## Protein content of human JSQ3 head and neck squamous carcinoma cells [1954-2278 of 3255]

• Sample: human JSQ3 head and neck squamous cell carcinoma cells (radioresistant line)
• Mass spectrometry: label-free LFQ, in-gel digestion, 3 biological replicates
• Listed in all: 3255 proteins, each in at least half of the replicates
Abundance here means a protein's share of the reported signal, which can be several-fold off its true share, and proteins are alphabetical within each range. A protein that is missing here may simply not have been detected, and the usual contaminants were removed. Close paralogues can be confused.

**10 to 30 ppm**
Palmitoyl-protein thioesterase ABHD10, mitochondrial (ABHD10); sn-1-specific diacylglycerol lipase ABHD11 (ABHD11); Acyl-coenzyme A thioesterase 9, mitochondrial (ACOT9); Long-chain-fatty-acid--CoA ligase 4 (ACSL4); Aminoacylase-1 (ACY1); ADP-ribosylhydrolase ARH3 (ADPRS); Acylglycerol kinase, mitochondrial (AGK); Glycogen debranching enzyme (AGL); S-adenosylhomocysteine hydrolase-like protein 1 (AHCYL1); A-kinase anchor protein 12 (AKAP12); Aldo-keto reductase family 1 member C3 (AKR1C3); AP-2 complex subunit mu (AP2M1); AP-3 complex subunit mu-1 (AP3M1); RNA helicase aquarius (AQR); Arfaptin-2 (ARFIP2); Rho GTPase-activating protein 29 (ARHGAP29); Rho guanine nucleotide exchange factor 16 (ARHGEF16); ADP-ribosylation factor-like protein 3 (ARL3); PRA1 family protein 3 (ARL6IP5); ADP-ribosylation factor-like protein 8B (ARL8B); Activating signal cointegrator 1 complex subunit 1 (ASCC1).
Activating signal cointegrator 1 complex subunit 2 (ASCC2); Argininosuccinate synthase (ASS1); Cyclic AMP-dependent transcription factor ATF-1 (ATF1); Atlastin-2 (ATL2); ATPase inhibitor, mitochondrial (ATP5IF1); ATP synthase F(0) complex subunit e, mitochondrial (ATP5ME); V-type proton ATPase subunit D (ATP6V1D); V-type proton ATPase subunit G 1 (ATP6V1G1); Ataxin-2 (ATXN2); Lipid droplet-regulating VLDL assembly factor AUP1 (AUP1); Protein bicaudal D homolog 2 (BICD2); Vesicle transport protein SEC20 (BNIP1); Golgi-resident adenosine 3',5'-bisphosphate 3'-phosphatase (BPNT2); Bromodomain-containing protein 4 (BRD4); BRO1 domain-containing protein BROX (BROX); BSD domain-containing protein 1 (BSDC1); NOP protein chaperone 1 (C12orf45); Protein Njmu-R1 (C17orf75); Calpain-7 (CAPN7); Peripheral plasma membrane protein CASK (CASK); Coiled-coil domain-containing protein 137 (CCDC137).
Brain-specific angiogenesis inhibitor 1-associated protein 2 (CCDC43); Coiled-coil domain-containing protein 73 (CCDC73); Cyclin-D1-binding protein 1 (CCNDBP1); CD2 antigen cytoplasmic tail-binding protein 2 (CD2BP2); Ubiquitin-conjugating enzyme E2 R1 (CDC34); Cell division cycle-associated protein 3 (CDCA3); CDK5 regulatory subunit-associated protein 3 (CDK5RAP3); Cyclin-dependent kinase 7 (CDK7); Cilia- and flagella-associated protein 20 (CFAP20); Charged multivesicular body protein 1a (CHMP1A); Charged multivesicular body protein 1b (CHMP1B); Charged multivesicular body protein 2a (CHMP2A); Charged multivesicular body protein 2b (CHMP2B); Chromosome transmission fidelity protein 18 homolog (CHTF18); Probable cytosolic iron-sulfur protein assembly protein CIAO1 (CIAO1); CAP-Gly domain-containing linker protein 2 (CLIP2); Cleft lip and palate transmembrane protein 1-like protein (CLPTM1L); N-acylneuraminate cytidylyltransferase (CMAS); Protein CMSS1 (CMSS1); Collagen alpha-1(VII) chain (COL7A1); Ubiquinone biosynthesis protein COQ9, mitochondrial (COQ9).
Cellular retinoic acid-binding protein 2 (CRABP2); Cysteine-rich protein 2 (CRIP2); Beta-catenin-like protein 1 (CTNNBL1); Pro-cathepsin H (CTSH); Cathepsin Z (CTSZ); Cullin-2 (CUL2); Dolichyl-diphosphooligosaccharide--protein glycosyltransferase subunit DAD1 (DAD1); 7-dehydrocholesterol reductase (DHCR7); Dehydrogenase/reductase SDR family member 7 (DHRS7); ATP-dependent RNA helicase DHX29 (DHX29); Putative ATP-dependent RNA helicase DHX30 (DHX30); Exosome complex exonuclease RRP44 (DIS3); Disks large-associated protein 5 (DLGAP5); DnaJ homolog subfamily B member 2 (DNAJB2); DnaJ homolog subfamily B member 6 (DNAJB6); 2-deoxynucleoside 5-phosphate N-hydrolase 1 (DNPH1); Dihydropyrimidinase-related protein 3 (DPYSL3); D-aminoacyl-tRNA deacylase 1 (DTD1); Dynein light chain Tctex-type 1 (DYNLT1); Ethylmalonyl-CoA decarboxylase (ECHDC1); Enoyl-CoA delta isomerase 1, mitochondrial (ECI1).
Translation initiation factor eIF-2B subunit epsilon (EIF2B5); Eukaryotic translation initiation factor 2D (EIF2D); Enolase-phosphatase E1 (ENOPH1); Band 4.1-like protein 1 (EPB41L1); Ergosterol biosynthetic protein 28 homolog (ERG28); Endoplasmic reticulum-Golgi intermediate compartment protein 3 (ERGIC3); Envoplakin (EVPL); Exosome complex component RRP41 (EXOSC4); Exosome complex component RRP43 (EXOSC8); FAS-associated factor 1 (FAF1); Protein FAM91A1 (FAM91A1); F-box/LRR-repeat protein 18 (FBXL18); Ketosamine-3-kinase (FN3KRP); Large ribosomal subunit protein mL64 (GADD45GIP1); Gem-associated protein 4 (GEMIN4); Glucose-induced degradation protein 8 homolog (GID8); Glutamine synthetase (GLUL); Guanine nucleotide-binding protein subunit alpha-11 (GNA11); Guanine nucleotide-binding protein G(q) subunit alpha (GNAQ); Guanine nucleotide-binding protein G(I)/G(S)/G(O) subunit gamma-12 (GNG12); Golgi integral membrane protein 4 (GOLIM4).
Golgi membrane protein 1 (GOLM1); Golgi phosphoprotein 3 (GOLPH3); Gephyrin (GPHN); Glutathione peroxidase 1 (GPX1); Glutathione peroxidase (GPX4); Transcription initiation factor IIE subunit beta (GTF2E2); HBS1-like protein (HBS1L); HEAT repeat-containing protein 3 (HEATR3); Transcription initiation factor IIA subunit 1 (HIST1H4F); Hexokinase-2 (HK2); Signal peptide peptidase (HM13); Heat shock 70 kDa protein 14 (HSPA14); MOB-like protein phocein (HSPE1-MOB4); Calcineurin subunit B type 1 (HZGJ); Peptidyl-tRNA hydrolase ICT1, mitochondrial (ICT1); Isocitrate dehydrogenase [NAD] subunit gamma, mitochondrial (IDH3G); Gamma-interferon-inducible protein 16 (IFI16); Inhibitor of nuclear factor kappa-B kinase-interacting protein (IKBIP); Integrator complex subunit 3 (INTS3); Pre-mRNA-splicing factor ISY1 homolog (ISY1); E3 ubiquitin-protein ligase Itchy homolog (ITCH).
Integral membrane protein 2B (ITM2B); Uncharacterized protein KIAA1671 (KIAA1671); Kinesin-like protein KIF3B (KIF3B); Neural cell adhesion molecule L1 (L1CAM); LanC-like protein 2 (LANCL2); Ribosomal biogenesis protein LAS1L (LAS1L); Legumain (LGMN); Protein LLP homolog (LLPH); U6 snRNA-associated Sm-like protein LSm4 (LSM4); U6 snRNA-associated Sm-like protein LSm6 (LSM6); U6 snRNA-associated Sm-like protein LSm7 (LSM7); Protein MAK16 homolog (MAK16); Dual specificity mitogen-activated protein kinase kinase 4 (MAP2K4); Ensconsin (MAP7); MAP/microtubule affinity-regulating kinase 3 (MARK3); Myeloid leukemia factor 2 (MLF2); Afadin (MLLT4); Corrinoid adenosyltransferase MMAB (MMAB); ER membrane protein complex subunit 5 (MMGT1); Multiple myeloma tumor-associated protein 2 (MMTAG2); Protein MON2 homolog (MON2).
Myelin protein zero-like protein 1 (MPZL1); 39S ribosomal protein L15, mitochondrial (MRPL15); Large ribosomal subunit protein bL17m (MRPL17); Large ribosomal subunit protein uL18m (MRPL18); Large ribosomal subunit protein bL19m (MRPL19); Large ribosomal subunit protein uL24m (MRPL24); 39S ribosomal protein L28, mitochondrial (MRPL28); Large ribosomal subunit protein mL38 (MRPL38); Large ribosomal subunit protein mL40 (MRPL40); Large ribosomal subunit protein mL44 (MRPL44); Large ribosomal subunit protein mL46 (MRPL46); Large ribosomal subunit protein mL50 (MRPL50); Small ribosomal subunit protein uS2m (MRPS2); C-Myc-binding protein (MYCBP); Neurochondrin (NCDN); NADH dehydrogenase [ubiquinone] 1 alpha subcomplex subunit 10, mitochondrial (NDUFA10); NADH dehydrogenase [ubiquinone] 1 beta subcomplex subunit 10 (NDUFB10); NADH dehydrogenase [ubiquinone] iron-sulfur protein 8, mitochondrial (NDUFS8); Adaptin ear-binding coat-associated protein 2 (NECAP2); Negative elongation factor B (NELFB); NF-kappa-B inhibitor beta (NFKBIB).
Protein Niban 1 (NIBAN1); Polynucleotide 5'-hydroxyl-kinase NOL9 (NOL9); Nuclear protein localization protein 4 homolog (NPLOC4); Nuclear receptor-binding protein (NRBP1); Cytosolic purine 5'-nucleotidase (NT5C2); Cytosolic 5-nucleotidase 3A (NT5C3A); 5'-nucleotidase (NT5E); N-terminal Xaa-Pro-Lys N-methyltransferase 1 (NTMT1); NudC domain-containing protein 1 (NUDCD1); Nucleotide triphosphate diphosphatase NUDT15 (NUDT15); Nuclear pore complex protein Nup133 (NUP133); Nucleoporin NUP35 (NUP35); Nuclear pore complex protein Nup85 (NUP85); Nuclear pore complex protein Nup98-Nup96 (NUP98); Nucleoporin p58/p45 (NUPL1); Nuclear RNA export factor 1 (NXF1); 2'-5'-oligoadenylate synthase-like protein (OASL); Oxysterol-binding protein-related protein 3 (OSBPL3); tRNA N6-adenosine threonylcarbamoyltransferase (OSGEP); Esterase OVCA2 (OVCA2); Protein kinase C and casein kinase substrate in neurons protein 3 (PACSIN3).
RNA polymerase II-associated factor 1 homolog (PAF1); Palladin (PALLD); Bifunctional 3'-phosphoadenosine 5'-phosphosulfate synthase 1 (PAPSS1); Poly(ADP-ribose) glycohydrolase (PARG); Pyruvate carboxylase, mitochondrial (PC); Ethanolamine-phosphate cytidylyltransferase (PCYT2); PDZ and LIM domain protein 2 (PDLIM2); Chronophin (PDXP); Plakophilin-2 (PKP2); Phospholipase A-2-activating protein (PLAA); 1-phosphatidylinositol 4,5-bisphosphate phosphodiesterase beta-3 (PLCB3); Pleckstrin homology domain-containing family F member 1 (PLEKHF1); Procollagen-lysine,2-oxoglutarate 5-dioxygenase 1 (PLOD1); Calcium-independent phospholipase A2-gamma (PNPLA8); GDP-fucose protein O-fucosyltransferase 1 (POFUT1); DNA polymerase (POLD1); DNA polymerase delta subunit 2 (POLD2); DNA-directed RNA polymerase I subunit RPA34 (POLR1G); DNA-directed RNA polymerase (POLR2B); Peptidyl-prolyl cis-trans isomerase E (PPIE); Peptidyl-prolyl cis-trans isomerase G (PPIG).
Peptidyl-prolyl cis-trans isomerase (PPIL3); Protein phosphatase inhibitor 2 (PPP1R2); Serine/threonine-protein phosphatase 4 catalytic subunit (PPP4C); Serine/threonine-protein phosphatase 4 regulatory subunit 2 (PPP4R2); Serine/threonine-protein phosphatase (PPP5C); cAMP-dependent protein kinase catalytic subunit alpha (PRKACA); cAMP-dependent protein kinase type I-alpha regulatory subunit (PRKAR1A); Interferon-inducible double-stranded RNA-dependent protein kinase activator A (PRKRA); Proteasome activator complex subunit 4 (PSME4); Proteasome assembly chaperone 1 (PSMG1); Proteasome assembly chaperone 2 (PSMG2); Pumilio homolog 3 (PUM3); Pseudouridylate synthase 7 homolog (PUS7); KH domain-containing RNA-binding protein QKI (QKI); Queuine tRNA-ribosyltransferase accessory subunit 2 (QTRT2); Rab11 family-interacting protein 1 (RAB11FIP1); Rab3 GTPase-activating protein catalytic subunit (RAB3GAP1); RNA-binding protein 10 (RBM10); Putative RNA-binding protein 15 (RBM15); RNA-binding protein 28 (RBM28); Retinol dehydrogenase 10 (RDH10).
Replication factor C subunit 1 (RFC1); Regulator of G-protein signaling 10 (RGS10); GTP-binding protein Rheb (RHEB); Rho-related GTP-binding protein RhoC (RHOC); Chaperone Ric-8A (RIC8A); Ribosomal oxygenase 2 (RIOX2); Ribonuclease H2 subunit A (RNASEH2A); E3 ubiquitin-protein ligase RNF114 (RNF114); E3 ubiquitin-protein ligase RNF126 (RNF126); E3 ubiquitin-protein ligase RNF181 (RNF181); E3 ubiquitin-protein ligase BRE1A (RNF20); Rho-associated protein kinase 2 (ROCK2); Ribosome production factor 1 (RPF1); Regulatory-associated protein of mTOR (RPTOR); Ras-related protein R-Ras (RRAS); Protein S100-A13 (S100A13); Protein S100-A8 (S100A8); Scaffold attachment factor B2 (SAFB2); Small COPII coat GTPase SAR1B (SAR1B); Secretory carrier-associated membrane protein 2 (SCAMP2); Secretory carrier-associated membrane protein 3 (SCAMP3).
Saccharopine dehydrogenase-like oxidoreductase (SCCPDH); Sterol carrier protein 2 (SCP2); Protein SDA1 homolog (SDAD1); 45 kDa calcium-binding protein (SDF4); Actin-histidine N-methyltransferase (SETD3); Splicing factor 3B subunit 5 (SF3B5); Sphingosine-1-phosphate lyase 1 (SGPL1); Endophilin-B1 (SH3GLB1); Serine hydroxymethyltransferase, cytosolic (SHMT1); Histone RNA hairpin-binding protein (SLBP); Kanadaptin (SLC4A1AP); Slit homolog 1 protein (SLIT1); Structural maintenance of chromosomes flexible hinge domain-containing protein 1 (SMCHD1); WD40 repeat-containing protein SMU1 (SMU1); SNW domain-containing protein 1 (SNW1); Protein SOGA1 (SOGA1); Protein SON (SON); Kinetochore protein Spc24 (SPC24); Serine/arginine-rich splicing factor 4 (SRSF4); Sulfiredoxin-1 (SRXN1); PCTP-like protein (STARD10).
STE20/SPS1-related proline-alanine-rich protein kinase (STK39); Striatin-3 (STRN3); E3 ubiquitin-protein ligase CHIP (STUB1); Syntaxin-4 (STX4); Syntaxin-8 (STX8); Syntaxin-binding protein 2 (STXBP2); Transcription elongation factor SPT5 (SUPT5H); Synapse-associated protein 1 (SYAP1); TATA-binding protein-associated factor 2N (TAF15); TBC1 domain family member 15 (TBC1D15); Transcription elongation factor A protein-like 4 (TCEAL4); Transcription factor A, mitochondrial (TFAM); Protein THEM6 (THEM6); THO complex subunit 6 (THOC6); THO complex subunit 7 (THOC7); Protein timeless homolog (TIMELESS); Transmembrane 9 superfamily member 3 (TM9SF3); Translation machinery-associated protein 16 (TMA16); Transmembrane emp24 domain-containing protein 3 (TMED3); Transmembrane protein 205 (TMEM205); Transmembrane protein 214 (TMEM214).
Thioredoxin-related transmembrane protein 2 (TMX2); Tumor necrosis factor receptor superfamily member 10A (TNFRSF10A); DNA topoisomerase 2-alpha (TOP2A); Protein TOPAZ1 (TOPAZ1); EKC/KEOPS complex subunit TP53RK (TP53RK); Tripeptidyl-peptidase 2 (TPP2); E3 ubiquitin-protein ligase TRIM38 (TRIM38); E3 ubiquitin-protein ligase TRIM56 (TRIM56); Cdc42-interacting protein 4 (TRIP10); E3 ubiquitin-protein ligase TRIP12 (TRIP12); Teashirt homolog 1 (TSHZ1); Protein TSSC4 (TSSC4); Tetratricopeptide repeat protein 4 (TTC4); Tubulin beta-2B chain (TUBB2B); Gamma-tubulin complex component 3 (TUBGCP3); Ubiquitin-conjugating enzyme E2 G1 (UBE2G1); (E3-independent) E2 ubiquitin-conjugating enzyme (UBE2O); Protein unc-119 homolog B (UNC119B); U3 small nucleolar RNA-associated protein 14 homolog A (UTP14A); rRNA-processing protein UTP23 homolog (UTP23); U3 small nucleolar RNA-associated protein 4 homolog (UTP4).
Serine/threonine-protein kinase VRK1 (VRK1); WW domain-binding protein 11 (WBP11); Pre-mRNA-splicing factor SYF1 (XAB2); YTH domain-containing family protein 2 (YTHDF2); Zinc finger CCCH domain-containing protein 4 (ZC3H4); Zinc finger CCHC domain-containing protein 8 (ZCCHC8); Zinc finger homeobox protein 4 (ZFHX4); Zinc finger protein 36, C3H1 type-like 1 (ZFP36L1); Cytoplasmic 60S subunit biogenesis factor ZNF622 (ZNF622); Ran-binding protein 3 (ZNF8).